# SLC9A1 (Sodium/hydrogen exchanger 1) in Homo sapiens (entries 1 to 234 of 468)

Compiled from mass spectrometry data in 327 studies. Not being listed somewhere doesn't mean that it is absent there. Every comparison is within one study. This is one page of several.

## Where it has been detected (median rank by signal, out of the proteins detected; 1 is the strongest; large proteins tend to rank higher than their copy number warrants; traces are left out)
exocrine pancreas parenchyma [rank 950 of 5900 (1 study)]
urinary bladder [rank 900 of 4600 (1 study)]
LNCaP AI cells [rank 1700 of 6700 (1 study)]
N/TERT-1 keratinocytes [rank 1800 of 6900 (1 study)]
CA1 region of hippocampus [rank 1600 of 5300 (1 study)]
platelets [rank 1300 of 3300 (4 studies, 1100 to 1500)]
entorhinal cortex [rank 1600 of 4800 (1 study)]
Kasumi-1 cells [rank 1600 of 4500 (1 study)]
cultured adipocytes [rank 1900 of 6000 (1 study)]
pancreas [rank 1900 of 6200 (1 study)]
prefrontal cortex [rank 2200 of 8500 (1 study)]
occipital artery [rank 1600 of 4200 (1 study)]
BJ fibroblasts [rank 1200 of 2500 (1 study)]
placenta barrier model [rank 2100 of 7000 (1 study)]
bone marrow mesenchymal stromal cells [rank 2000 of 5800 (1 study)]
trophoblast stem cells [rank 1900 of 5200 (2 studies, 980 to 2800)]
adipose tissue mast cells [rank 1400 of 3000 (1 study)]
hepatic stellate cells [rank 2100 of 6400 (1 study)]
esophagus [rank 2000 of 5800 (3 studies, 530 to 4000)]
blood platelets [rank 1400 of 2600 (2 studies, 1300 to 1400)]
bronchial epithelial cells [rank 1900 of 4600 (2 studies, 1500 to 2200)]
HBEC3-KT cells [rank 1900 of 4600 (1 study)]
perirhinal cortex [rank 1900 of 4900 (1 study)]
hippocampus [rank 1900 of 4700 (2 studies, 1800 to 2000)]
cerebral cortex [rank 2100 of 5500 (4 studies, 980 to 3500)]
urothelial cells (Homo sapiens with BK polyomavirus) [rank 2500 of 7500 (1 study)]
naive pluripotent stem cells [rank 1900 of 4300 (1 study)]
BxPC-3 cells [rank 1700 of 3400 (2 studies)]
skin mast cells [rank 1600 of 2900 (1 study)]
urothelial cells [rank 2500 of 7500 (1 study)]
bronchial epithelial cells (Homo sapiens with Severe acute respiratory syndrome-related coronavirus) [rank 2200 of 5400 (1 study)]
substantia nigra [rank 2100 of 5000 (2 studies, 1300 to 2900)]
renal proximal tubular epithelial cells (Homo sapiens with BK polyomavirus) [rank 2400 of 6400 (1 study)]
HFF-1 cells (Homo sapiens with Human betaherpesvirus 5) [rank 2100 of 5100 (1 study)]
intestinal epithelial cell monolayers [rank 2200 of 5500 (1 study)]
limbal epithelial stem cells [rank 1900 of 4100 (1 study)]
premotor cortex [rank 1900 of 3700 (1 study)]
organotypic epidermis [rank 2500 of 6700 (1 study)]
white matter [rank 2200 of 5200 (2 studies, 1100 to 3300)]
adrenal gland [rank 2600 of 6900 (2 studies, 2100 to 3100)]
motor cortex [rank 1700 of 3000 (1 study)]
fibroblasts (Homo sapiens with Human betaherpesvirus 5) [rank 2600 of 6900 (1 study)]
bronchial epithelial cells (Homo sapiens with Severe acute respiratory syndrome coronavirus 2) [rank 2300 of 5400 (1 study)]
liver sinusoidal endothelial cells [rank 2600 of 6800 (1 study)]
keratinocytes [rank 1900 of 3800 (3 studies, 1800 to 2300)]
skin-derived mast cells [rank 2000 of 4100 (1 study)]
MKN45 cells [rank 1600 of 2400 (1 study)]
synovial fibroblasts [rank 2500 of 6000 (1 study)]
SCC-25 cells [rank 1900 of 3300 (1 study)]
blood outgrowth endothelial cells [rank 3000 of 8300 (1 study)]
urothelial tumoroids [rank 2100 of 3800 (1 study)]
urothelial tumor cells [rank 2000 of 3700 (1 study)]
prostate tumor orthograft (Homo sapiens with Mus musculus) [rank 1700 of 2700 (1 study)]
dorsolateral prefrontal cortex [rank 1800 of 2800 (1 study)]
pancreatic stroma [rank 2500 of 5300 (1 study)]
temporal cortex [rank 2300 of 4800 (2 studies, 2200 to 2500)]
HFFF2 cells [rank 2800 of 6700 (1 study)]
HFFF-TERT fibroblasts (Homo sapiens with Human betaherpesvirus 5) [rank 2800 of 7000 (2 studies, 2400 to 3200)]
pericytes [rank 2800 of 6500 (1 study)]
iPSC-derived retinal pigment epithelium [rank 3000 of 7600 (1 study)]
LNCaP cells [rank 2800 of 6400 (4 studies, 2400 to 5300)]
HFFF2 cells (Homo sapiens with Human betaherpesvirus 5) [rank 2900 of 6800 (1 study)]
enteroids [rank 2800 of 6300 (1 study)]
iPSC-derived cortical neurons [rank 2400 of 4600 (1 study)]
occipital cortex [rank 2200 of 3800 (1 study)]
jejunal enteroids [rank 2900 of 6700 (1 study)]
temporal artery [rank 2300 of 4200 (1 study)]
bile duct [rank 2400 of 4600 (1 study)]
A431 cells [rank 3200 of 8000 (2 studies, 2400 to 4000)]
jejunal mucosa [rank 2900 of 6400 (1 study)]
22Rv1 cells [rank 2900 of 6300 (4 studies, 1600 to 3400)]
MCF7 cells [rank 3200 of 7800 (9 studies, middle half 2300 to 4100)]
brain [rank 2500 of 4700 (3 studies, 1200 to 3300)]
dermal fibroblasts [rank 2800 of 5800 (6 studies, 1500 to 4300)]
proximal tubular epithelial cells [rank 3000 of 6400 (1 study)]
endothelial colony forming cells [rank 3400 of 8300 (1 study)]
mesenchymal stem cells [rank 2500 of 4500 (2 studies, 1800 to 3200)]
fibroblasts (Homo sapiens with human cytomegalovirus) [rank 3000 of 6600 (1 study)]
MRC-5 cells [rank 2900 of 5900 (1 study)]
OV231 cells [rank 3200 of 7200 (1 study)]
MRC-5 cells (Homo sapiens with Simian adenovirus Y25 with Severe acute respiratory syndrome coronavirus 2) [rank 2900 of 5900 (1 study)]
dermal microvascular endothelial cells [rank 3100 of 6700 (2 studies, 2000 to 4200)]
colon goblet cells [rank 3100 of 6800 (1 study)]
pericytes (Homo sapiens with Severe acute respiratory syndrome coronavirus 2) [rank 3100 of 6500 (1 study)]
BeWo b30 cells [rank 2400 of 4000 (1 study)]
brown adipocytes [rank 2100 of 3100 (1 study)]
soleus muscle [rank 2900 of 5800 (1 study)]
pericytes (Homo sapiens with Human immunodeficiency virus 1 with Severe acute respiratory syndrome coronavirus 2) [rank 3100 of 6500 (1 study)]
HSC-6 cells [rank 2200 of 3200 (1 study)]
cardiac endothelial cells [rank 3500 of 8400 (1 study)]
MCF7 and T47D cells [rank 3300 of 7400 (1 study)]
Tig120 fibroblasts [rank 2300 of 3500 (1 study)]
right atrial appendage [rank 2500 of 3900 (1 study)]
MDA-MB-468 cells [rank 4100 of 11000 (1 study)]
DKFZ-BT66 cells [rank 3000 of 5700 (1 study)]
LS180 cells [rank 4100 of 11000 (1 study)]
craniopharyngioma [rank 2400 of 3600 (1 study)]
THP-1 macrophages (Homo sapiens with Vaccinia virus) [rank 3400 of 7200 (1 study)]
placental villi [rank 2300 of 3200 (1 study)]
frontal cortex [rank 2600 of 4100 (3 studies, 2000 to 3700)]
peripheral blood mononuclear cells [rank 3300 of 6500 (2 studies, 3100 to 3400)]
BT-20 cells [rank 3700 of 8100 (1 study)]
granulosa cells [rank 2800 of 4600 (1 study)]
KYSE-270 cells [rank 3700 of 8300 (1 study)]
KM12C cells [rank 3400 of 6800 (1 study)]
SKOV3-IP1 cells [rank 3300 of 6300 (1 study)]
THP-1 macrophages [rank 3300 of 6300 (2 studies, 2800 to 3800)]
Huh7 cells (Homo sapiens with Severe acute respiratory syndrome coronavirus 2) [rank 2700 of 4200 (1 study)]
prostate cancer organoids [rank 3500 of 7100 (1 study)]
Capan-2 cells [rank 2900 of 4900 (1 study)]
skin fibroblasts [rank 3200 of 5700 (3 studies, 2400 to 3400)]
CD4+ T cells [rank 3700 of 7700 (1 study)]
prostate cancer cells [rank 3900 of 8400 (2 studies, 3200 to 4500)]
MEL202 R625G-DEG cells [rank 3800 of 7900 (1 study)]
BT-549 cells [rank 3700 of 7500 (1 study)]
monocyte-derived macrophages [rank 3300 of 5900 (3 studies, 2600 to 3800)]
HFFF-TERT fibroblasts (Homo sapiens with human cytomegalovirus) [rank 3200 of 5800 (1 study)]
endothelial cells [rank 2800 of 4300 (1 study)]
KM12SM cells [rank 3500 of 6700 (1 study)]
HFF-1 cells [rank 3600 of 7200 (2 studies, 2800 to 4400)]
HaCaT cells [rank 3900 of 8400 (3 studies, 3000 to 4800)]
HaCaT cells (Homo sapiens with Human alphaherpesvirus 1) [rank 3300 of 5800 (1 study)]
OKF6/TERT1 cells [rank 2800 of 4100 (1 study)]
HUVEC [rank 3800 of 7500 (4 studies, 2700 to 4400)]
kidney endothelial cells [rank 4000 of 8500 (1 study)]
dermal lymphatic endothelial cells [rank 3000 of 4600 (1 study)]
iPSC-derived endothelial cells [rank 3600 of 6700 (1 study)]
transplanted colon organoids [rank 3600 of 6700 (1 study)]
SW480 cells [rank 3900 of 7700 (2 studies, 3700 to 4100)]
lung microvascular endothelial cells [rank 3000 of 4600 (1 study)]
SaOS-2 cells [rank 3700 of 7000 (1 study)]
GP2d cells [rank 3500 of 6200 (1 study)]
HT-29 cells [rank 4400 of 9400 (2 studies, 2400 to 6300)]
bladder cancer cell lines [rank 3100 of 4900 (1 study)]
brain endothelial cells [rank 4200 of 8500 (1 study)]
liver endothelial cells [rank 4200 of 8400 (1 study)]
SCC13 cells [rank 3000 of 4400 (1 study)]
bone marrow mesenchymal stem cells [rank 3800 of 7100 (1 study)]
right atrium [rank 3300 of 5200 (2 studies, 3200 to 3500)]
aortic endothelial cells [rank 4300 of 8600 (1 study)]
patient-derived tumoroids [rank 3800 of 6600 (1 study)]
embryonic stem cells [rank 4400 of 9000 (3 studies, 4000 to 4700)]
colon [rank 3600 of 5800 (2 studies, 3200 to 3900)]
umbilical vein endothelial cells [rank 3600 of 5900 (3 studies, 1700 to 3700)]
retinal pigment epithelium [rank 4000 of 7100 (1 study)]
head and neck squamous cell carcinoma tumor [rank 4500 of 9200 (1 study)]
LPS141 cells [rank 4300 of 8200 (1 study)]
pleura [rank 3500 of 5500 (1 study)]
HFFF-TERT fibroblasts (Homo sapiens with Vaccinia virus) [rank 3900 of 6900 (2 studies, 3900 to 4000)]
liver [rank 3200 of 4600 (1 study)]
neutrophils [rank 3300 of 5000 (1 study)]
lung endothelial cells [rank 4400 of 8500 (1 study)]
SW620 cells [rank 3900 of 6800 (1 study)]
heart left ventricle [rank 3900 of 6800 (2 studies, 3800 to 4000)]
breast tumor [rank 3300 of 4900 (1 study)]
cultured cancer cells [rank 4400 of 8300 (1 study)]
MD55A3 cells [rank 4300 of 7700 (1 study)]
A549 cells (Homo sapiens with Influenza A virus) [rank 4600 of 8800 (2 studies, 4200 to 5000)]
Ishikawa cells [rank 4100 of 6800 (1 study)]
cholangiocytes [rank 4300 of 7500 (1 study)]
iPSC-derived neurons [rank 4500 of 8100 (3 studies, 4000 to 4700)]
Ewing sarcoma cells [rank 4200 of 7300 (1 study)]
Hs 578T cells [rank 3800 of 5800 (1 study)]
fibroblasts (Homo sapiens with Murine respirovirus) [rank 4300 of 7300 (1 study)]
fibroblasts [rank 4300 of 7300 (3 studies, 2900 to 4600)]
thoracic aorta [rank 4200 of 6800 (1 study)]
valve interstitial cells [rank 4400 of 7600 (1 study)]
kidney tubular epithelial cells [rank 4900 of 9200 (1 study)]
colon organoids [rank 4400 of 7400 (1 study)]
MCF10A cells [rank 4400 of 7300 (4 studies, 890 to 4900)]
kidney tubulointerstitium [rank 4200 of 6800 (1 study)]
Flp-In T-REx 293 cells [rank 4700 of 8300 (1 study)]
colorectal tumor [rank 5100 of 10000 (1 study)]
left ventricle [rank 4200 of 6700 (2 studies, 3400 to 5000)]
DKFZ-BT40 cells [rank 3900 of 5600 (1 study)]
NCI-H1975 cells [rank 4600 of 7900 (1 study)]
foreskin fibroblasts [rank 4400 of 7200 (1 study)]
iPSC-derived cardiomyocytes [rank 4900 of 8800 (2 studies, 4500 to 5200)]
lentoid bodies [rank 4900 of 8700 (1 study)]
AsPC-1 cells [rank 4300 of 6700 (1 study)]
microglia [rank 4500 of 7200 (1 study)]
KM12 cells [rank 4300 of 6700 (1 study)]
LM2 cells [rank 4600 of 7400 (1 study)]
trophectoderm-like cells [rank 5000 of 8600 (1 study)]
jejunal enterocytes [rank 4300 of 6200 (1 study)]
pancreatic tumor [rank 4900 of 8200 (2 studies, 4800 to 5100)]
induced neurons [rank 4800 of 7800 (2 studies, 3700 to 6000)]
induced pluripotent stem cells [rank 4900 of 8000 (9 studies, middle half 4600 to 5200)]
SNU-C5 cells (Homo sapiens with Escherichia coli) [rank 5200 of 9100 (1 study)]
giant cell tumor of bone cells [rank 4600 of 7000 (1 study)]
TT cells [rank 4900 of 8100 (1 study)]
SUM159PT cells [rank 4400 of 6400 (2 studies, 3800 to 4900)]
PEO1 cells [rank 4400 of 6300 (1 study)]
hESC-derived organoids [rank 4700 of 7200 (1 study)]
SNU-C5 cells [rank 5000 of 8000 (1 study)]
lung [rank 5500 of 9800 (2 studies)]
TIG-3 cells [rank 4600 of 6700 (1 study)]
osteoblasts [rank 4700 of 7100 (1 study)]
cultured breast cell line [rank 4700 of 6900 (1 study)]
HepG2 cells [rank 5200 of 8300 (2 studies)]
metastatic pancreatic ductal adenocarcinoma tumor [rank 4800 of 7000 (1 study)]
NCI-H1568 cells [rank 4800 of 7200 (1 study)]
osteosarcoma cells [rank 4800 of 7100 (1 study)]
HT-1080 cells [rank 5300 of 8500 (2 studies, 5200 to 5400)]
DLD-1 cells [rank 5500 of 9300 (2 studies, 4800 to 6300)]
mesangial cells [rank 4800 of 6800 (1 study)]
Merkel cell carcinoma xenograft tumor (Homo sapiens with Mus musculus) [rank 6000 of 11000 (1 study)]
D283 Med cells [rank 5700 of 9600 (1 study)]
ARPE-19 cells [rank 5300 of 8300 (1 study)]
renal proximal tubular epithelial cells [rank 5100 of 7500 (1 study)]
iPSC-derived dopaminergic neurons [rank 5500 of 8800 (1 study)]
1321N1 cells [rank 6100 of 11000 (1 study)]
Jurkat cells [rank 5200 of 7500 (1 study)]
HEK293 cells [rank 5600 of 8900 (3 studies, 5300 to 6600)]
NCI-H660 cells [rank 5800 of 9500 (1 study)]
NCI-H2030 cells [rank 5300 of 7900 (1 study)]
MDA-MB-231 cells [rank 5800 of 9300 (2 studies, 5400 to 6300)]
LS1034 cells [rank 5400 of 7900 (1 study)]
BLM cells [rank 5400 of 7700 (1 study)]
COR-L24 cells [rank 5600 of 8500 (1 study)]
SU.86.86 cells [rank 5500 of 7900 (1 study)]
embryoid bodies [rank 6000 of 9500 (1 study)]
Huh7 cells [rank 6100 of 9800 (3 studies, 4700 to 6700)]
HEK293T cells [rank 6600 of 9600 (3 studies, 5400 to 7000)]
SK-MEL-28 cells [rank 7300 of 11000 (1 study)]

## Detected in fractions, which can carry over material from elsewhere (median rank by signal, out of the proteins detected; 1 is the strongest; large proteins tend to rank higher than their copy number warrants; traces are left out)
pancreatic stellate cells, cell surface [rank 60 of 1800 (1 study)]
HF-TERT fibroblasts, cell surface (Homo sapiens with human cytomegalovirus) [rank 64 of 1700 (1 study)]
HaCaT cells, cell surface [rank 62 of 1100 (1 study)]
N/TERT keratinocytes, cell surface [rank 110 of 2800 (1 study)]
HFFF-TERT fibroblasts, cell surface [rank 120 of 1900 (2 studies, 100 to 140)]
plasma cells, cell surface [rank 180 of 3500 (1 study)]
TOM-1 cells, cell surface [rank 180 of 2300 (1 study)]
T128 cells, cell surface [rank 190 of 2800 (1 study)]
SEM cells, cell surface [rank 180 of 2400 (1 study)]